## SLC33A1, Uncharacterized protein in Gallus gallus [E1C7F5]

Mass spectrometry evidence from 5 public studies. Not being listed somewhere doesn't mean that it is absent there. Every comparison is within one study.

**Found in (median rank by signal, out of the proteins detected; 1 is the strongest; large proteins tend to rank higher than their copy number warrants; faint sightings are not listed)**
  midbrain; no. 1400 of 5800 (1 study)
  DT40 cells; no. 2500 of 6100 (1 study)
  liver; no. 3600 of 5300 (1 study)
  chondrogenic micromass culture; no. 3900 of 5900 (1 study)

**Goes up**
  chondrogenic micromass cultures from chicken embryonic limb bud chondroprogenitor cells; day 15 vs day 1 of chondrogenic culture: 1.7-fold (n=3)
  chondrogenic micromass cultures from chicken embryonic limb bud chondroprogenitor cells; day 6 vs day 1 of chondrogenic culture: 1.5-fold (n=3)

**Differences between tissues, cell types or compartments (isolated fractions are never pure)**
  Gallus gallus embryo cells; migrasomes (collagen) vs cell body: 1.7-fold higher (n=3)